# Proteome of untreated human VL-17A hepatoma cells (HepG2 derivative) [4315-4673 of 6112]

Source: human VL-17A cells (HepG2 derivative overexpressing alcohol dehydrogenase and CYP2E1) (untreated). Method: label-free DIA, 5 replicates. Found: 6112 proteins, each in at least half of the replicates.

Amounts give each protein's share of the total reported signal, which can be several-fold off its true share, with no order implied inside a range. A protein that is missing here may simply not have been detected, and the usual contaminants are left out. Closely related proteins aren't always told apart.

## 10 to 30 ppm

| Symbol | Description |
| --- | --- |
| ABCB7 | Iron-sulfur clusters transporter ABCB7, mitochondrial |
| ABCB8 | Mitochondrial potassium channel ATP-binding subunit |
| ABCC3 | ATP-binding cassette sub-family C member 3 |
| ABCD3 | ATP-binding cassette sub-family D member 3 |
| ABHD10 | Palmitoyl-protein thioesterase ABHD10, mitochondrial |
| ACP6 | Lysophosphatidic acid phosphatase type 6 |
| ACSM2B | Acyl-coenzyme A synthetase ACSM2B, mitochondrial |
| ACTR6 | Actin-related protein 6 |
| ACTR8 | Actin-related protein 8 |
| ADAM17 | Disintegrin and metalloproteinase domain-containing protein 17 |
| ADCY9 | Adenylate cyclase type 9 |
| ADGB | Androglobin |
| ADH6 | Alcohol dehydrogenase 6 |
| AGPS | Alkyldihydroxyacetonephosphate synthase, peroxisomal |
| AKAP11 | A-kinase anchor protein 11 |
| AMBRA1 | Activating molecule in BECN1-regulated autophagy protein 1 |
| ANAPC10 | Anaphase-promoting complex subunit 10 |
| ANAPC16 | Anaphase-promoting complex subunit 16 |
| ANKRD39 | Ankyrin repeat domain-containing protein 39 |
| ANLN | Anillin |
| AP1AR | AP-1 complex-associated regulatory protein |
| AP3M1 | AP-3 complex subunit mu-1 |
| APOOL | MICOS complex subunit MIC27 |
| ARAF | Serine/threonine-protein kinase A-Raf |
| ARF5 | ADP-ribosylation factor 5 |
| ARFGEF1 | Brefeldin A-inhibited guanine nucleotide-exchange protein 1 |
| ARHGAP5 | Rho GTPase-activating protein 5 |
| ARK2N | Protein ARK2N |
| ASAP3 | Arf-GAP with SH3 domain, ANK repeat and PH domain-containing protein 3 |
| ATAD2 | ATPase family AAA domain-containing protein 2 |
| ATAD5 | ATPase family AAA domain-containing protein 5 |
| ATG5 | Autophagy protein 5 |
| ATP6V1C1 | V-type proton ATPase subunit C 1 |
| AURKA | Aurora kinase A |
| BBX | HMG box transcription factor BBX |
| BIRC5 | Baculoviral IAP repeat-containing protein 5 |
| BLOC1S2 | Biogenesis of lysosome-related organelles complex 1 subunit 2 |
| BLTP3A | Bridge-like lipid transfer protein family member 3A |
| BMP2K | BMP-2-inducible protein kinase |
| BRMS1L | Breast cancer metastasis-suppressor 1-like protein |
| C14orf119 | Uncharacterized protein C14orf119 |
| C1orf174 | UPF0688 protein C1orf174 |
| C4BPB | C4b-binding protein beta chain |
| C5orf24 | UPF0461 protein C5orf24 |
| CALCOCO2 | Calcium-binding and coiled-coil domain-containing protein 2 |
| CAMKK2 | Calcium/calmodulin-dependent protein kinase kinase 2 |
| CASP4 | Caspase-4 |
| CBLL1 | E3 ubiquitin-protein ligase Hakai |
| CBX2 | Chromobox protein homolog 2 |
| CCDC97 | Coiled-coil domain-containing protein 97 |
| CCNB2 | G2/mitotic-specific cyclin-B2 |
| CCNL2 | Cyclin-L2 |
| CDCA3 | Cell division cycle-associated protein 3 |
| CDK18 | Cyclin-dependent kinase 18 |
| CDR2L | Cerebellar degeneration-related protein 2-like |
| CENPB | Major centromere autoantigen B |
| CENPE | Centromere-associated protein E |
| CENPU | Centromere protein U |
| CEP192 | Centrosomal protein of 192 kDa |
| CEP44 | Centrosomal protein of 44 kDa |
| CEP97 | Centrosomal protein of 97 kDa |
| CETN2 | Centrin-2 |
| CFI | Complement factor I |
| CHCHD5 | Coiled-coil-helix-coiled-coil-helix domain-containing protein 5 |
| CHID1 | Chitinase domain-containing protein 1 |
| CHMP7 | Charged multivesicular body protein 7 |
| CHPF | Chondroitin sulfate synthase 2 |
| CIAO3 | Cytosolic iron-sulfur assembly component 3 |
| CMIP | C-Maf-inducing protein |
| CMSS1 | Protein CMSS1 |
| CNNM3 | Metal transporter CNNM3 |
| COASY | Bifunctional coenzyme A synthase |
| COL1A1 | Collagen alpha-1(I) chain |
| COMMD3 | COMM domain-containing protein 3 |
| COX19 | Cytochrome c oxidase assembly protein COX19 |
| CRYBG3 | Very large A-kinase anchor protein |
| CSNK1D | Casein kinase I isoform delta |
| CTDP1 | RNA polymerase II subunit A C-terminal domain phosphatase |
| CTDSPL2 | CTD small phosphatase-like protein 2 |
| CTTNBP2NL | CTTNBP2 N-terminal-like protein |
| CUX1 | Protein CASP |
| DCP1A | mRNA-decapping enzyme 1A |
| DDI1 | Protein DDI1 homolog 1 |
| DDX20 | Probable ATP-dependent RNA helicase DDX20 |
| DGKK | Diacylglycerol kinase kappa |
| DMAC2L | ATP synthase subunit s, mitochondrial |
| DNAH3 | Dynein axonemal heavy chain 3 |
| DNM1 | Dynamin-1 |
| DTNBP1 | Dysbindin |
| DTX3L | E3 ubiquitin-protein ligase DTX3L |
| DUS1L | tRNA-dihydrouridine(16/17) synthase [NAD(P)(+)]-like |
| EEFSEC | Selenocysteine-specific elongation factor |
| EIF2AK3 | Eukaryotic translation initiation factor 2-alpha kinase 3 |
| ELP4 | Elongator complex protein 4 |
| ENDOD1 | Endonuclease domain-containing 1 protein |
| EPS15 | Epidermal growth factor receptor substrate 15 |
| ERBIN | Erbin |
| ERLEC1 | Endoplasmic reticulum lectin 1 |
| ERMP1 | Endoplasmic reticulum metallopeptidase 1 |
| ERRFI1 | ERBB receptor feedback inhibitor 1 |
| ETV6 | Transcription factor ETV6 |
| EXOC2 | Exocyst complex component 2 |
| EXOG | Nuclease EXOG, mitochondrial |
| FAM177A1 | Protein FAM177A1 |
| FKBP7 | Peptidyl-prolyl cis-trans isomerase FKBP7 |
| FKBPL | FK506-binding protein-like |
| FNTA | Protein farnesyltransferase/geranylgeranyltransferase type-1 subunit alpha |
| FRAS1 | Extracellular matrix organizing protein FRAS1 |
| FUNDC2 | FUN14 domain-containing protein 2 |
| FYCO1 | FYVE and coiled-coil domain-containing protein 1 |
| GALNT1 | Polypeptide N-acetylgalactosaminyltransferase 1 |
| GASK1B | Golgi-associated kinase 1B |
| GDE1 | Glycerophosphodiester phosphodiesterase 1 |
| GEMIN6 | Gem-associated protein 6 |
| GNB1L | Guanine nucleotide-binding protein subunit beta-like protein 1 |
| GNG7 | Guanine nucleotide-binding protein G(I)/G(S)/G(O) subunit gamma-7 |
| GOLIM4 | Golgi integral membrane protein 4 |
| GPATCH1 | G patch domain-containing protein 1 |
| GPATCH2 | G patch domain-containing protein 2 |
| GPD1L | Glycerol-3-phosphate dehydrogenase 1-like protein |
| GPN1 | GPN-loop GTPase 1 |
| GTF2H1 | General transcription factor IIH subunit 1 |
| GTF2H2/GTF2H2C | General transcription factor IIH subunit 2 |
| GTF3C2 | General transcription factor 3C polypeptide 2 |
| HABP4 | Intracellular hyaluronan-binding protein 4 |
| HAUS4 | HAUS augmin-like complex subunit 4 |
| HDDC3 | Guanosine-3',5'-bis(diphosphate) 3'-pyrophosphohydrolase MESH1 |
| HDHD2 | Haloacid dehalogenase-like hydrolase domain-containing protein 2 |
| HINT3 | Adenosine 5'-monophosphoramidase HINT3 |
| HJURP | Holliday junction recognition protein |
| HOMER1 | Homer protein homolog 1 |
| HSD17B2 | 17-beta-hydroxysteroid dehydrogenase type 2 |
| HSF1 | Heat shock factor protein 1 |
| HYCC1 | Hyccin |
| IFI35 | Interferon-induced 35 kDa protein |
| IFRD1 | Interferon-related developmental regulator 1 |
| IKBKB | Inhibitor of nuclear factor kappa-B kinase subunit beta |
| INCENP | Inner centromere protein |
| INO80C | INO80 complex subunit C |
| IPO5 | Importin-5 |
| ISG20 | Interferon-stimulated gene 20 kDa protein |
| ITFG1 | T-cell immunomodulatory protein |
| KANSL2 | KAT8 regulatory NSL complex subunit 2 |
| KAT8 | Histone acetyltransferase KAT8 |
| KAZN | Kazrin |
| KDF1 | Keratinocyte differentiation factor 1 |
| KHDC4 | KH homology domain-containing protein 4 |
| KIF16B | Kinesin-like protein KIF16B |
| KIF20B | Kinesin-like protein KIF20B |
| KMT2A | Histone-lysine N-methyltransferase 2A |
| KMT2D | Histone-lysine N-methyltransferase 2D |
| L2HGDH | L-2-hydroxyglutarate dehydrogenase, mitochondrial |
| LCOR | Ligand-dependent corepressor |
| LIG4 | DNA ligase 4 |
| LIMS1 | LIM and senescent cell antigen-like-containing domain protein 1 |
| LMBRD2 | G-protein coupled receptor-associated protein LMBRD2 |
| LPIN2 | Phosphatidate phosphatase LPIN2 |
| LRG1 | Leucine-rich alpha-2-glycoprotein |
| LRSAM1 | E3 ubiquitin-protein ligase LRSAM1 |
| LYRM2 | LYR motif-containing protein 2 |
| LYSMD3 | LysM and putative peptidoglycan-binding domain-containing protein 3 |
| LZTFL1 | Leucine zipper transcription factor-like protein 1 |
| MAP3K7 | Mitogen-activated protein kinase kinase kinase 7 |
| MAPT | Microtubule-associated protein tau |
| MAU2 | MAU2 chromatid cohesion factor homolog |
| MED18 | Mediator of RNA polymerase II transcription subunit 18 |
| MED19 | Mediator of RNA polymerase II transcription subunit 19 |
| MED21 | Mediator of RNA polymerase II transcription subunit 21 |
| MED22 | Mediator of RNA polymerase II transcription subunit 22 |
| MED24 | Mediator of RNA polymerase II transcription subunit 24 |
| METTL26 | Methyltransferase-like 26 |
| MICAL1 | [F-actin]-monooxygenase MICAL1 |
| MICOS10 | MICOS complex subunit MIC10 |
| MIXL1 | Homeobox protein MIXL1 |
| MLF2 | Myeloid leukemia factor 2 |
| MMAA | Methylmalonic aciduria type A protein, mitochondrial |
| MRPL10 | Large ribosomal subunit protein uL10m |
| MRPL32 | Large ribosomal subunit protein bL32m |
| MRPL48 | Large ribosomal subunit protein mL48 |
| MRTFA | Myocardin-related transcription factor A |
| MSANTD2 | Myb/SANT-like DNA-binding domain-containing protein 2 |
| MSH3 | DNA mismatch repair protein Msh3 |
| MSN | Moesin |
| MT2A | Metallothionein-2 |
| MTMR10 | Myotubularin-related protein 10 |
| MTOR | Serine/threonine-protein kinase mTOR |
| MTUS1 | Microtubule-associated tumor suppressor 1 |
| MZT2B | Mitotic-spindle organizing protein 2B |
| NAA25 | N-alpha-acetyltransferase 25, NatB auxiliary subunit |
| NADK | NAD kinase |
| NAV2 | Neuron navigator 2 |
| NCK2 | Cytoplasmic protein NCK2 |
| NCKIPSD | NCK-interacting protein with SH3 domain |
| NCOA2 | Nuclear receptor coactivator 2 |
| NDUFA1 | NADH dehydrogenase [ubiquinone] 1 alpha subcomplex subunit 1 |
| NDUFB5 | NADH dehydrogenase [ubiquinone] 1 beta subcomplex subunit 5, mitochondrial |
| NECAP1 | Adaptin ear-binding coat-associated protein 1 |
| NEK3 | Serine/threonine-protein kinase Nek3 |
| NEK7 | Serine/threonine-protein kinase Nek7 |
| NKAP | NF-kappa-B-activating protein |
| NMNAT3 | Nicotinamide/nicotinic acid mononucleotide adenylyltransferase 3 |
| NOA1 | Nitric oxide-associated protein 1 |
| NOS3 | Nitric oxide synthase 3 |
| NPC2 | NPC intracellular cholesterol transporter 2 |
| NPDC1 | Neural proliferation differentiation and control protein 1 |
| NR2C2 | Nuclear receptor subfamily 2 group C member 2 |
| NSD2 | Histone-lysine N-methyltransferase NSD2 |
| NUBP1 | Cytosolic Fe-S cluster assembly factor NUBP1 |
| NUP42 | Nucleoporin NUP42 |
| OGFOD1 | Prolyl 3-hydroxylase OGFOD1 |
| ORC1 | Origin recognition complex subunit 1 |
| OSBPL1A | Oxysterol-binding protein-related protein 1 |
| OSBPL8 | Oxysterol-binding protein-related protein 8 |
| OTUD5 | OTU domain-containing protein 5 |
| OTUD7B | OTU domain-containing protein 7B |
| PALM3 | Paralemmin-3 |
| PARP12 | Protein mono-ADP-ribosyltransferase PARP12 |
| PAWR | PRKC apoptosis WT1 regulator protein |
| PAXIP1 | PAX-interacting protein 1 |
| PCIF1 | mRNA (2'-O-methyladenosine-N(6)-)-methyltransferase |
| PCNT | Pericentrin |
| PDCD7 | Programmed cell death protein 7 |
| PDE4DIP | Myomegalin |
| PDLIM2 | PDZ and LIM domain protein 2 |
| PDP1 | [Pyruvate dehydrogenase [acetyl-transferring]]-phosphatase 1, mitochondrial |
| PHYKPL | 5-phosphohydroxy-L-lysine phospho-lyase |
| PKIG | cAMP-dependent protein kinase inhibitor gamma |
| PLAA | Phospholipase A-2-activating protein |
| PLK1 | Serine/threonine-protein kinase PLK1 |
| PM20D2 | Xaa-Arg dipeptidase |
| POFUT2 | GDP-fucose protein O-fucosyltransferase 2 |
| POLE | DNA polymerase epsilon catalytic subunit A |
| POLR3GL | DNA-directed RNA polymerase III subunit RPC7-like |
| PPFIBP1 | Liprin-beta-1 |
| PPIP5K2 | Inositol hexakisphosphate and diphosphoinositol-pentakisphosphate kinase 2 |
| PRKCI | Protein kinase C iota type |
| PTCD1 | Pentatricopeptide repeat-containing protein 1, mitochondrial |
| PTMS | Parathymosin |
| RAB11FIP5 | Rab11 family-interacting protein 5 |
| RAB1B | Ras-related protein Rab-1B |
| RAB35 | Ras-related protein Rab-35 |
| RAB5A | Ras-related protein Rab-5A |
| RANBP9 | Ran-binding protein 9 |
| RAPGEF6 | Rap guanine nucleotide exchange factor 6 |
| RARS2 | Probable arginine--tRNA ligase, mitochondrial |
| RASAL2 | Ras GTPase-activating protein nGAP |
| RCOR3 | REST corepressor 3 |
| REEP3 | Receptor expression-enhancing protein 3 |
| RELCH | RAB11-binding protein RELCH |
| RELL1 | RELT-like protein 1 |
| RETREG3 | Reticulophagy regulator 3 |
| RFC3 | Replication factor C subunit 3 |
| RHOB | Rho-related GTP-binding protein RhoB |
| RHPN2 | Rhophilin-2 |
| RIPK2 | Receptor-interacting serine/threonine-protein kinase 2 |
| RNF113A | E3 ubiquitin-protein ligase RNF113A |
| ROMO1 | Reactive oxygen species modulator 1 |
| RP2 | Protein XRP2 |
| RPAP2 | Putative RNA polymerase II subunit B1 CTD phosphatase RPAP2 |
| RPS6KA4 | Ribosomal protein S6 kinase alpha-4 |
| RPTOR | Regulatory-associated protein of mTOR |
| RSBN1 | Lysine-specific demethylase 9 |
| RTN3 | Reticulon-3 |
| RWDD4 | RWD domain-containing protein 4 |
| S100A14 | Protein S100-A14 |
| SACM1L | Phosphatidylinositol-3-phosphatase SAC1 |
| SAV1 | Protein salvador homolog 1 |
| SDE2 | Splicing regulator SDE2 |
| SEL1L | Protein sel-1 homolog 1 |
| SEMA4G | Semaphorin-4G |
| SENP7 | Sentrin-specific protease 7 |
| SEPTIN8 | Septin-8 |
| SERPINA3 | Alpha-1-antichymotrypsin |
| SFT2D3 | Vesicle transport protein SFT2C |
| SFXN4 | Sideroflexin-4 |
| SFXN5 | Sideroflexin-5 |
| SHOC2 | Leucine-rich repeat protein SHOC-2 |
| SIDT2 | SID1 transmembrane family member 2 |
| SIRT6 | NAD-dependent protein deacylase sirtuin-6 |
| SKIC3 | Superkiller complex protein 3 |
| SLC38A10 | Solute carrier family 38 member 10 |
| SLC39A10 | Zinc transporter ZIP10 |
| SLC7A6OS | Probable RNA polymerase II nuclear localization protein SLC7A6OS |
| SNX18 | Sorting nexin-18 |
| SORT1 | Sortilin |
| SPOCK2 | Testican-2 |
| STAT6 | Signal transducer and activator of transcription 6 |
| SUMF1 | Formylglycine-generating enzyme |
| SYNE3 | Nesprin-3 |
| TAB3 | TGF-beta-activated kinase 1 and MAP3K7-binding protein 3 |
| TADA2B | Transcriptional adapter 2-beta |
| TAF12 | Transcription initiation factor TFIID subunit 12 |
| TAP1 | Antigen peptide transporter 1 |
| TASP1 | Threonine aspartase 1 |
| TBC1D14 | TBC1 domain family member 14 |
| TBC1D9B | TBC1 domain family member 9B |
| TBCEL | Tubulin-specific chaperone cofactor E-like protein |
| TCEAL1 | Transcription elongation factor A protein-like 1 |
| TESC | Calcineurin B homologous protein 3 |
| TIMM29 | Mitochondrial import inner membrane translocase subunit Tim29 |
| TIPIN | TIMELESS-interacting protein |
| TJAP1 | Tight junction-associated protein 1 |
| TLK1 | Serine/threonine-protein kinase tousled-like 1 |
| TM9SF1 | Transmembrane 9 superfamily member 1 |
| TM9SF4 | Transmembrane 9 superfamily member 4 |
| TMEM185B | Transmembrane protein 185B |
| TMEM230 | Transmembrane protein 230 |
| TMEM43 | Transmembrane protein 43 |
| TMEM59 | Transmembrane protein 59 |
| TMEM9 | Proton-transporting V-type ATPase complex assembly regulator TMEM9 |
| TMLHE | Trimethyllysine dioxygenase, mitochondrial |
| TMUB2 | Transmembrane and ubiquitin-like domain-containing protein 2 |
| TNS2 | Tensin-2 |
| TOE1 | Target of EGR1 protein 1 |
| TOM1L1 | TOM1-like protein 1 |
| TOM1L2 | TOM1-like protein 2 |
| TOR4A | Torsin-4A |
| TRIO | Triple functional domain protein |
| TRMU | Mitochondrial tRNA-specific 2-thiouridylase 1 |
| TSEN54 | tRNA-splicing endonuclease subunit Sen54 |
| TSN | Translin |
| TTC14 | Tetratricopeptide repeat protein 14 |
| TTC9 | Tetratricopeptide repeat protein 9A |
| TTYH3 | Protein tweety homolog 3 |
| TUT7 | Terminal uridylyltransferase 7 |
| UBE2D1 | Ubiquitin-conjugating enzyme E2 D1 |
| UBE2Q1 | Ubiquitin-conjugating enzyme E2 Q1 |
| UBE3A | Ubiquitin-protein ligase E3A |
| UBR2 | E3 ubiquitin-protein ligase UBR2 |
| UGT2B17/UGT2B15 | UDP-glucuronosyltransferase 2B17 |
| UIMC1 | BRCA1-A complex subunit RAP80 |
| UNC13D | Protein unc-13 homolog D |
| UNG | Uracil-DNA glycosylase |
| UPF3B | Regulator of nonsense transcripts 3B |
| USP24 | Ubiquitin carboxyl-terminal hydrolase 24 |
| USP40 | Ubiquitin carboxyl-terminal hydrolase 40 |
| USP47 | Ubiquitin carboxyl-terminal hydrolase 47 |
| VARS2 | Valine--tRNA ligase, mitochondrial |
| VPS11 | Vacuolar protein sorting-associated protein 11 homolog |
| VPS26B | Vacuolar protein sorting-associated protein 26B |
| VPS28 | Vacuolar protein sorting-associated protein 28 homolog |
| VPS33B | Vacuolar protein sorting-associated protein 33B |
| VPS52 | Vacuolar protein sorting-associated protein 52 homolog |
| WDR26 | WD repeat-containing protein 26 |
| WDR4 | tRNA (guanine-N(7)-)-methyltransferase non-catalytic subunit WDR4 |
| WDR5 | WD repeat-containing protein 5 |
| YARS2 | Tyrosine--tRNA ligase, mitochondrial |
| YIPF3 | Protein YIPF3 |
| YPEL5 | Protein yippee-like 5 |
| YTHDF1 | YTH domain-containing family protein 1 |
| YY1AP1 | YY1-associated protein 1 |
| ZBTB33 | Transcriptional regulator Kaiso |
| ZDHHC20 | Palmitoyltransferase ZDHHC20 |
| ZFAND6 | AN1-type zinc finger protein 6 |
| ZFP36L2 | mRNA decay activator protein ZFP36L2 |
| ZNF503 | Zinc finger protein 503 |
| ZNF740 | Zinc finger protein 740 |
| ZNF845 | Zinc finger protein 845 |
| ZZEF1 | Zinc finger ZZ-type and EF-hand domain-containing protein 1 |